## Drosophila melanogaster Acbp7 (LD25952p) [Q9VQI6]

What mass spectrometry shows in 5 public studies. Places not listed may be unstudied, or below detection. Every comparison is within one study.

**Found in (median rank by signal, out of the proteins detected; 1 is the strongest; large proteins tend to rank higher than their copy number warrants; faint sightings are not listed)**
larva [#1300 of 5100 (2 studies, 640 to 1900)]
prepupa [#1700 of 6900 (1 study)]
head [#2500 of 5800 (2 studies, 2200 to 2800)]

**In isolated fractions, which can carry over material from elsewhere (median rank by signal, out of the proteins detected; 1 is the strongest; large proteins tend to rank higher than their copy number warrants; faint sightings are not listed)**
S2 cells, lipid droplets [#760 of 4100 (1 study)]